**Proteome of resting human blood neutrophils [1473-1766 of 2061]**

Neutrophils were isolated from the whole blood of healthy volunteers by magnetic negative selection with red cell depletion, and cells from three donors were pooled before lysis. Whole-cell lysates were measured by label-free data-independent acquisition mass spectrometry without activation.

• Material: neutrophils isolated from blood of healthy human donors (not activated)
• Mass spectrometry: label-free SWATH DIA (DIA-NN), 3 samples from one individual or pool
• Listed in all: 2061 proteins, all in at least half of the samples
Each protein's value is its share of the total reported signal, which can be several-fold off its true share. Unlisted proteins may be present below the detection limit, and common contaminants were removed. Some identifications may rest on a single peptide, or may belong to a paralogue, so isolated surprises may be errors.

rank	symbol	protein	amount (ppm)	seen_in
1473	LCLAT1	Lysocardiolipin acyltransferase 1	20	3/3
1474	FPR2	N-formyl peptide receptor 2	20	3/3
1475	THOC6	THO complex subunit 6	20	2/3
1476	EIPR1	EARP and GARP complex-interacting protein 1	20	2/3
1477	PFDN1	Prefoldin subunit 1	20	3/3
1478	GLUD1	Glutamate dehydrogenase 1, mitochondrial	20	3/3
1479	CD300A	CMRF35-like molecule 8	20	3/3
1480	GRIPAP1	GRIP1-associated protein 1	20	3/3
1481	ECI1	Enoyl-CoA delta isomerase 1, mitochondrial	20	3/3
1482	SNX6/SNX5	Sorting nexin-6	19	3/3
1483	PDS5A	Sister chromatid cohesion protein PDS5 homolog A	19	3/3
1484	FCGR1A	High affinity immunoglobulin gamma Fc receptor I	19	3/3
1485	LARS1	Leucine--tRNA ligase, cytoplasmic	19	3/3
1486	RAB29/RAB32	Ras-related protein Rab-7L1	19	3/3
1487	ADA	Adenosine deaminase	19	3/3
1488	SRPRB	Signal recognition particle receptor subunit beta	19	3/3
1489	PPID	Peptidyl-prolyl cis-trans isomerase D	19	3/3
1490	EIF5	Eukaryotic translation initiation factor 5	19	3/3
1491	PDIA5	Protein disulfide-isomerase A5	19	3/3
1492	METAP1	Methionine aminopeptidase 1	19	3/3
1493	CARD16	Caspase recruitment domain-containing protein 16	19	3/3
1494	UBA7	Ubiquitin-like modifier-activating enzyme 7	19	3/3
1495	ARSB	Arylsulfatase B	19	3/3
1496	TMX3	Protein disulfide-isomerase TMX3	19	3/3
1497	CDC5L	Cell division cycle 5-like protein	19	2/3
1498	HSD17B10	3-hydroxyacyl-CoA dehydrogenase type-2	19	3/3
1499	DEGS1	Sphingolipid delta(4)-desaturase DES1	19	3/3
1500	GLRX3	Glutaredoxin-3	19	3/3
1501	ABRACL	Costars family protein ABRACL	19	3/3
1502	CKLF	Chemokine-like factor	19	3/3
1503	RBPJ	Recombining binding protein suppressor of hairless	19	3/3
1504	MTA2	Metastasis-associated protein MTA2	19	3/3
1505	DECR1	2,4-dienoyl-CoA reductase [(3E)-enoyl-CoA-producing], mitochondrial	19	3/3
1506	EIF4G1	Eukaryotic translation initiation factor 4 gamma 1	19	3/3
1507	RAB6A/RAB6B	Ras-related protein Rab-6A	19	3/3
1508	DNAJC5	DnaJ homolog subfamily C member 5	19	3/3
1509	CCS	Copper chaperone for superoxide dismutase	19	3/3
1510	CCAR1	Cell division cycle and apoptosis regulator protein 1	19	3/3
1511	DNAJA1	DnaJ homolog subfamily A member 1	19	3/3
1512	CPSF3	Cleavage and polyadenylation specificity factor subunit 3	19	3/3
1513	ATP6AP2	Renin receptor	19	3/3
1514	PPP1R18	Phostensin	19	3/3
1515	ACO1	Cytoplasmic aconitate hydratase	18	3/3
1516	VRK3	Serine/threonine-protein kinase VRK3	18	2/3
1517	EPDR1	Mammalian ependymin-related protein 1	18	2/3
1518	TNPO2	Transportin-2	18	3/3
1519	TXNDC5	Thioredoxin domain-containing protein 5	18	3/3
1520	RPL3	Large ribosomal subunit protein uL3	18	3/3
1521	TBL1XR1	F-box-like/WD repeat-containing protein TBL1XR1	18	3/3
1522	SRSF7	Serine/arginine-rich splicing factor 7	18	3/3
1523	EVI2B	Protein EVI2B	18	3/3
1524	LILRA5	Leukocyte immunoglobulin-like receptor subfamily A member 5	18	3/3
1525	RAB19/RAB43	Ras-related protein Rab-19	18	2/3
1526	MYG1	MYG1 exonuclease	18	3/3
1527	CNP	2',3'-cyclic-nucleotide 3'-phosphodiesterase	18	3/3
1528	POFUT1	GDP-fucose protein O-fucosyltransferase 1	18	3/3
1529	LCP2	Lymphocyte cytosolic protein 2	18	2/3
1530	RAB9A	Ras-related protein Rab-9A	18	3/3
1531	VPS18	Vacuolar protein sorting-associated protein 18 homolog	18	3/3
1532	SSRP1	FACT complex subunit SSRP1	18	3/3
1533	PDLIM5	PDZ and LIM domain protein 5	18	3/3
1534	EML3	Echinoderm microtubule-associated protein-like 3	18	3/3
1535	RTN3	Reticulon-3	18	3/3
1536	VTN	Vitronectin	18	3/3
1537	AKR1B1	Aldo-keto reductase family 1 member B1	18	3/3
1538	NUP62	Nuclear pore glycoprotein p62	18	3/3
1539	RUFY2/RUFY1	RUN and FYVE domain-containing protein 2	18	3/3
1540	MARCKSL1	MARCKS-related protein	18	3/3
1541	DNAJC13	DnaJ homolog subfamily C member 13	18	3/3
1542	SLPI	Antileukoproteinase	18	3/3
1543	FGB	Fibrinogen beta chain	18	3/3
1544	PGP	Glycerol-3-phosphate phosphatase	18	2/3
1545	TP53I11	Tumor protein p53-inducible protein 11	18	2/3
1546	DNAJC9	DnaJ homolog subfamily C member 9	18	3/3
1547	MTMR3	Phosphatidylinositol-3,5-bisphosphate 3-phosphatase MTMR3	18	3/3
1548	HMOX2	Heme oxygenase 2	18	3/3
1549	LIMD2	LIM domain-containing protein 2	17	3/3
1550	DPYD	Dihydropyrimidine dehydrogenase [NADP(+)]	17	3/3
1551	KARS1	Lysine--tRNA ligase	17	3/3
1552	PPP4R1	Serine/threonine-protein phosphatase 4 regulatory subunit 1	17	2/3
1553	PPP5C	Serine/threonine-protein phosphatase 5	17	3/3
1554	APOD	Apolipoprotein D	17	3/3
1555	ERMP1	Endoplasmic reticulum metallopeptidase 1	17	3/3
1556	PIK3AP1	Phosphoinositide 3-kinase adapter protein 1	17	3/3
1557	WIPI1	WD repeat domain phosphoinositide-interacting protein 1	17	3/3
1558	HCFC1	Host cell factor 1	17	3/3
1559	FASN	Fatty acid synthase	17	3/3
1560	S1PR4	Sphingosine 1-phosphate receptor 4	17	3/3
1561	ACP2	Lysosomal acid phosphatase	17	2/3
1562	ITPR1	Inositol 1,4,5-trisphosphate-gated calcium channel ITPR1	17	3/3
1563	ATP6V0C	V-type proton ATPase 16 kDa proteolipid subunit c	17	3/3
1564	ITGB1	Integrin beta-1	17	3/3
1565	HIDE1	Protein HIDE1	17	3/3
1566	DHRS4	Dehydrogenase/reductase SDR family member 4	17	2/3
1567	CPSF7	Cleavage and polyadenylation specificity factor subunit 7	17	3/3
1568	CUL2	Cullin-2	17	3/3
1569	DAD1	Dolichyl-diphosphooligosaccharide--protein glycosyltransferase subunit DAD1	17	3/3
1570	WDR77	Methylosome protein WDR77	17	3/3
1571	SAMM50	Sorting and assembly machinery component 50 homolog	17	3/3
1572	RNF31	E3 ubiquitin-protein ligase RNF31	17	3/3
1573	WNK1	Serine/threonine-protein kinase WNK1	17	3/3
1574	ADGRE3	Adhesion G protein-coupled receptor E3	17	3/3
1575	PLPBP	Pyridoxal phosphate homeostasis protein	17	3/3
1576	A2M	Alpha-2-macroglobulin	17	3/3
1577	PPP6R1	Serine/threonine-protein phosphatase 6 regulatory subunit 1	17	3/3
1578	SF3A2	Splicing factor 3A subunit 2	17	3/3
1579	NAGA	Alpha-N-acetylgalactosaminidase	17	3/3
1580	HNRNPH2	Heterogeneous nuclear ribonucleoprotein H2	17	2/3
1581	GLUL	Glutamine synthetase	17	3/3
1582	PYGB	Glycogen phosphorylase, brain form	17	3/3
1583	DNAJC3	DnaJ homolog subfamily C member 3	17	2/3
1584	PDHA1	Pyruvate dehydrogenase E1 component subunit alpha, somatic form, mitochondrial	17	2/3
1585	EXOC1	Exocyst complex component 1	16	3/3
1586	ACIN1	Apoptotic chromatin condensation inducer in the nucleus	16	3/3
1587	USP3	Ubiquitin carboxyl-terminal hydrolase 3	16	2/3
1588	CHMP2B	Charged multivesicular body protein 2b	16	3/3
1589	DPP9	Dipeptidyl peptidase 9	16	3/3
1590	C11orf68	UPF0696 protein C11orf68	16	3/3
1591	ARGLU1	Arginine and glutamate-rich protein 1	16	3/3
1592	ACTG2	Actin, gamma-enteric smooth muscle	16	2/3
1593	SCRN1	Secernin-1	16	3/3
1594	RPL17	Large ribosomal subunit protein uL22	16	3/3
1595	GBA1	Lysosomal acid glucosylceramidase	16	3/3
1596	SPNS1	Protein spinster homolog 1	16	3/3
1597	SIGLEC9	Sialic acid-binding Ig-like lectin 9	16	3/3
1598	VPS35	Vacuolar protein sorting-associated protein 35	16	2/3
1599	RAB37	Ras-related protein Rab-37	16	2/3
1600	FHL3	Four and a half LIM domains protein 3	16	3/3
1601	FKBP15	FK506-binding protein 15	16	3/3
1602	NDUFB3	NADH dehydrogenase [ubiquinone] 1 beta subcomplex subunit 3	16	3/3
1603	AP3S1	AP-3 complex subunit sigma-1	16	3/3
1604	NUP155	Nuclear pore complex protein Nup155	16	3/3
1605	DCAF7	DDB1- and CUL4-associated factor 7	16	3/3
1606	GAA	Lysosomal alpha-glucosidase	16	2/3
1607	PPCS	Phosphopantothenate--cysteine ligase	16	3/3
1608	ALDH6A1	Methylmalonate-semialdehyde/malonate-semialdehyde dehydrogenase [acylating], mitochondrial	16	3/3
1609	EXOSC4	Exosome complex component RRP41	16	2/3
1610	CWF19L1	CWF19-like protein 1	16	3/3
1611	ACSL3	Fatty acid CoA ligase Acsl3	16	3/3
1612	EPS15L1	Epidermal growth factor receptor substrate 15-like 1	16	3/3
1613	IK	Protein Red	16	3/3
1614	ACADS	Short-chain specific acyl-CoA dehydrogenase, mitochondrial	16	3/3
1615	PABPC1/PABPC1L	Polyadenylate-binding protein 1	16	3/3
1616	CHMP4A	Charged multivesicular body protein 4a	16	3/3
1617	EIF3J	Eukaryotic translation initiation factor 3 subunit J	16	2/3
1618	ZBTB8OS	Protein archease	15	3/3
1619	ACAP2	Arf-GAP with coiled-coil, ANK repeat and PH domain-containing protein 2	15	3/3
1620	PDHB	Pyruvate dehydrogenase E1 component subunit beta, mitochondrial	15	3/3
1621	HLA-H	Putative HLA class I histocompatibility antigen, alpha chain H	15	3/3
1622	PPIP5K2	Inositol hexakisphosphate and diphosphoinositol-pentakisphosphate kinase 2	15	3/3
1623	DKC1	H/ACA ribonucleoprotein complex subunit DKC1	15	3/3
1624	FTH1	Ferritin heavy chain	15	2/3
1625	ATP5ME	ATP synthase F(0) complex subunit e, mitochondrial	15	3/3
1626	SF3B2	Splicing factor 3B subunit 2	15	3/3
1627	UBTF	Nucleolar transcription factor 1	15	2/3
1628	SEC24B	Protein transport protein Sec24B	15	3/3
1629	GMPPA	Mannose-1-phosphate guanylyltransferase regulatory subunit alpha	15	2/3
1630	WDR91	WD repeat-containing protein 91	15	3/3
1631	DOCK5	Dedicator of cytokinesis protein 5	15	3/3
1632	COPS5	COP9 signalosome complex subunit 5	15	3/3
1633	SIN3A	Paired amphipathic helix protein Sin3a	15	3/3
1634	NUP214	Nuclear pore complex protein Nup214	15	2/3
1635	DHX57	Putative ATP-dependent RNA helicase DHX57	15	3/3
1636	NDUFS7	NADH dehydrogenase [ubiquinone] iron-sulfur protein 7, mitochondrial	15	3/3
1637	TSPAN14	Tetraspanin-14	15	2/3
1638	USP39	Ubiquitin carboxyl-terminal hydrolase 39	15	3/3
1639	GALC	Galactocerebrosidase	15	3/3
1640	HEXIM1	Protein HEXIM1	15	2/3
1641	LAP3	Cytosol aminopeptidase	15	3/3
1642	STAG2	Cohesin subunit SA-2	15	2/3
1643	CNPY2	Protein canopy homolog 2	15	3/3
1644	EEF1E1	Eukaryotic translation elongation factor 1 epsilon-1	15	3/3
1645	PHKG2	Phosphorylase b kinase gamma catalytic chain, liver/testis isoform	15	2/3
1646	EEF1B2	Elongation factor 1-beta	15	2/3
1647	MAPKAPK2/MAPKAPK3	MAP kinase-activated protein kinase 2	15	3/3
1648	HAS1	Hyaluronan synthase 1	15	3/3
1649	CYFIP1/CYFIP2	Cytoplasmic FMR1-interacting protein 1	15	3/3
1650	WASHC2C	WASH complex subunit 2C	15	3/3
1651	ITIH3	Inter-alpha-trypsin inhibitor heavy chain H3	15	2/3
1652	ALDH3A2	Aldehyde dehydrogenase family 3 member A2	14	3/3
1653	SLC35A4	SLC35A4 upstream open reading frame protein	14	2/3
1654	AP1S2	AP-1 complex subunit sigma-2	14	3/3
1655	EIF5B	Eukaryotic translation initiation factor 5B	14	2/3
1656	ELOB	Elongin-B	14	3/3
1657	MARS1	Methionine--tRNA ligase, cytoplasmic	14	2/3
1658	OGA	Protein O-GlcNAcase	14	2/3
1659	BNIP2	BCL2/adenovirus E1B 19 kDa protein-interacting protein 2	14	2/3
1660	OGDH	2-oxoglutarate dehydrogenase complex component E1	14	3/3
1661	HTATIP2	Protein HTATIP2	14	3/3
1662	DERPC	Decreased expression in renal and prostate cancer protein	14	3/3
1663	CLINT1	Clathrin interactor 1	14	2/3
1664	PPAT	Amidophosphoribosyltransferase	14	3/3
1665	FN3KRP	Ketosamine-3-kinase	14	3/3
1666	MAPRE2	Microtubule-associated protein RP/EB family member 2	14	3/3
1667	VPS33A	Vacuolar protein sorting-associated protein 33A	14	2/3
1668	TGFB1	Transforming growth factor beta-1 proprotein	14	3/3
1669	GPD1L	Glycerol-3-phosphate dehydrogenase 1-like protein	14	3/3
1670	PRPSAP1	Phosphoribosyl pyrophosphate synthase-associated protein 1	14	3/3
1671	RHOF	Rho-related GTP-binding protein RhoF	14	3/3
1672	JAML	Junctional adhesion molecule-like	14	2/3
1673	PFDN6	Prefoldin subunit 6	14	3/3
1674	UBE2K	Ubiquitin-conjugating enzyme E2 K	14	3/3
1675	VSTM1	V-set and transmembrane domain-containing protein 1	14	3/3
1676	CHORDC1	Cysteine and histidine-rich domain-containing protein 1	14	3/3
1677	USP9X	Ubiquitin carboxyl-terminal hydrolase 9X	14	2/3
1678	CP	Ceruloplasmin	14	3/3
1679	SCRN2	Secernin-2	14	3/3
1680	QARS1	Glutamine--tRNA ligase	14	3/3
1681	EMD	Emerin	14	2/3
1682	CDIPT	CDP-diacylglycerol--inositol 3-phosphatidyltransferase	14	2/3
1683	IDE	Insulin-degrading enzyme	13	3/3
1684	CRYZ	Quinone oxidoreductase	13	2/3
1685	IMMT	MICOS complex subunit MIC60	13	3/3
1686	WDR44	WD repeat-containing protein 44	13	3/3
1687	DDRGK1	DDRGK domain-containing protein 1	13	3/3
1688	RPL23A	Large ribosomal subunit protein uL23	13	2/3
1689	PSMD13	26S proteasome non-ATPase regulatory subunit 13	13	3/3
1690	HDDC2	5'-deoxynucleotidase HDDC2	13	2/3
1691	ARHGEF7/ARHGEF6	Rho guanine nucleotide exchange factor 7	13	3/3
1692	TCIRG1	V-type proton ATPase 116 kDa subunit a 3	13	3/3
1693	MOB2	MOB kinase activator 2	13	2/3
1694	A2ML1	Alpha-2-macroglobulin-like protein 1	13	3/3
1695	CPSF6	Cleavage and polyadenylation specificity factor subunit 6	13	3/3
1696	ACTR10	Actin-related protein 10	13	3/3
1697	EXOSC2	Exosome complex component RRP4	13	3/3
1698	PDE6D	Retinal rod rhodopsin-sensitive cGMP 3',5'-cyclic phosphodiesterase subunit delta	13	3/3
1699	ELOC	Elongin-C	13	3/3
1700	GALNT1	Polypeptide N-acetylgalactosaminyltransferase 1	13	3/3
1701	AHSA1	Activator of 90 kDa heat shock protein ATPase homolog 1	13	2/3
1702	DDAH2	Putative hydrolase DDAH2	13	3/3
1703	BLOC1S2	Biogenesis of lysosome-related organelles complex 1 subunit 2	13	3/3
1704	TBCC	Tubulin-specific chaperone C	13	3/3
1705	NDUFS1	NADH-ubiquinone oxidoreductase 75 kDa subunit, mitochondrial	13	3/3
1706	FUCA2	Plasma alpha-L-fucosidase	13	2/3
1707	YKT6	Synaptobrevin homolog YKT6	13	3/3
1708	CSNK2A1	Casein kinase II subunit alpha	13	3/3
1709	NHP2	H/ACA ribonucleoprotein complex subunit 2	13	3/3
1710	EIF1AX	Eukaryotic translation initiation factor 1A, X-chromosomal	13	2/3
1711	HNRNPH3	Heterogeneous nuclear ribonucleoprotein H3	13	2/3
1712	DDX6	Probable ATP-dependent RNA helicase DDX6	12	2/3
1713	FGA	Fibrinogen alpha chain	12	2/3
1714	GATD3	Glutamine amidotransferase-like class 1 domain-containing protein 3, mitochondrial	12	2/3
1715	LILRB2/LILRB1	Leukocyte immunoglobulin-like receptor subfamily B member 2	12	3/3
1716	PRDX4	Peroxiredoxin-4	12	3/3
1717	MEMO1	Protein MEMO1	12	2/3
1718	PARP4	Protein mono-ADP-ribosyltransferase PARP4	12	2/3
1719	LPGAT1	Acyl-CoA:lysophosphatidylglycerol acyltransferase 1	12	2/3
1720	RPL32	Large ribosomal subunit protein eL32	12	2/3
1721	UBQLN1	Ubiquilin-1	12	3/3
1722	CES1	Liver carboxylesterase 1	12	3/3
1723	RPS13	Small ribosomal subunit protein uS15	12	2/3
1724	VPS16	Vacuolar protein sorting-associated protein 16 homolog	12	3/3
1725	FAM120A	Constitutive coactivator of PPAR-gamma-like protein 1	12	3/3
1726	CNPY3	Protein canopy homolog 3	12	3/3
1727	PHKB	Phosphorylase b kinase regulatory subunit beta	12	3/3
1728	CTDSP1	Carboxy-terminal domain RNA polymerase II polypeptide A small phosphatase 1	12	3/3
1729	CSE1L	Exportin-2	12	3/3
1730	ACP3	Prostatic acid phosphatase	12	3/3
1731	ATP5MF	ATP synthase F(0) complex subunit f, mitochondrial	12	2/3
1732	CERT1	Ceramide transfer protein	12	2/3
1733	ARFIP1	Arfaptin-1	12	3/3
1734	TM9SF4	Transmembrane 9 superfamily member 4	12	3/3
1735	PPP1R9B	Neurabin-2	12	3/3
1736	HSD17B11	Estradiol 17-beta-dehydrogenase 11	12	2/3
1737	PSAT1	Phosphoserine aminotransferase	12	3/3
1738	SNAPIN	SNARE-associated protein Snapin	12	3/3
1739	SEC61B	Protein transport protein Sec61 subunit beta	12	2/3
1740	TANGO2	Transport and Golgi organization protein 2 homolog	12	2/3
1741	NOMO2	BOS complex subunit NOMO2	12	3/3
1742	SEPHS2	Selenide, water dikinase 2	12	2/3
1743	ETFDH	Electron transfer flavoprotein-ubiquinone oxidoreductase, mitochondrial	12	3/3
1744	HNRNPH1	Heterogeneous nuclear ribonucleoprotein H	12	3/3
1745	STT3A	Dolichyl-diphosphooligosaccharide--protein glycosyltransferase subunit STT3A	12	3/3
1746	TOP2A/TOP2B	DNA topoisomerase 2-alpha	12	2/3
1747	ANKRD13A	Ankyrin repeat domain-containing protein 13A	12	2/3
1748	TBC1D10C	Carabin	12	2/3
1749	NMNAT1	Nicotinamide/nicotinic acid mononucleotide adenylyltransferase 1	12	3/3
1750	RABGGTA	Geranylgeranyl transferase type-2 subunit alpha	12	3/3
1751	GMPS	GMP synthase [glutamine-hydrolyzing]	11	2/3
1752	OXCT1	Succinyl-CoA:3-ketoacid coenzyme A transferase 1, mitochondrial	11	3/3
1753	STK24	Serine/threonine-protein kinase 24	11	2/3
1754	SRP72	Signal recognition particle subunit SRP72	11	2/3
1755	STAMBP	STAM-binding protein	11	3/3
1756	IARS2	Isoleucine--tRNA ligase, mitochondrial	11	2/3
1757	CAPRIN1	Caprin-1	11	2/3
1758	TST	Thiosulfate sulfurtransferase	11	3/3
1759	GLA	Alpha-galactosidase A	11	2/3
1760	UBQLN4/UBQLN2/UBQLN1	Ubiquilin-4	11	3/3
1761	PRPF8	Pre-mRNA-processing-splicing factor 8	11	3/3
1762	ATP5MJ	ATP synthase F(0) complex subunit j, mitochondrial	11	3/3
1763	NDUFB9	NADH dehydrogenase [ubiquinone] 1 beta subcomplex subunit 9	11	3/3
1764	DCPS	m7GpppX diphosphatase	11	3/3
1765	AHCYL1/AHCYL2	S-adenosylhomocysteine hydrolase-like protein 1	11	3/3
1766	MCEMP1	Mast cell-expressed membrane protein 1	11	3/3